Title: CL 64:3

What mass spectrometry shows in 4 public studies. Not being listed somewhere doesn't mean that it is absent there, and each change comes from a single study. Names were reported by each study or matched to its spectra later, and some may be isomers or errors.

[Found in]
eggs (Aedes albopictus): 1 study
BT-549 cells (Homo sapiens): 1 study
cultured cells (Mycoplasma mycoides): 1 study
cultured cells (Streptococcus pyogenes): 1 study

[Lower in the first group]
FabT mutant vs wild type, grown in THY [Streptococcus pyogenes M28PF1 cultures in THY medium]: 6.1x (n=4)
FabT mutant vs wild type, grown in THY-Tween [Streptococcus pyogenes M28PF1 cultures in THY-Tween medium]: 10x (n=4)